PG 30:0

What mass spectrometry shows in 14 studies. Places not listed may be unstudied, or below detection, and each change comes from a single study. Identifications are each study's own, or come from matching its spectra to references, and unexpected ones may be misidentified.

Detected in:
- skeletal muscle (Mus musculus): 2 studies
- kidney (Mus musculus): 2 studies
- Huh7 cells (Homo sapiens): 1 study
- BT-549 cells (Homo sapiens): 1 study
- stool (Homo sapiens): 1 study
- MIA PaCa-2 cells (Homo sapiens): 1 study
- feces (Mus musculus): 1 study
- blood plasma (Mus musculus): 1 study
- retina (Mus musculus): 1 study
- sciatic nerve (Mus musculus): 1 study
- cortical neurons (Mus musculus): 1 study
- lung airways (Mus musculus): 1 study
- liver (Mus musculus): 1 study
- Neuro2A cells (Mus musculus): 1 study
- lung (Rattus norvegicus): 1 study
- cultured cells (Streptococcus pyogenes): 1 study

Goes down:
- human BT-549 breast cancer cells | ACSL1 siRNA vs non-targeting siRNA, both with vehicle | 2-fold (n=3)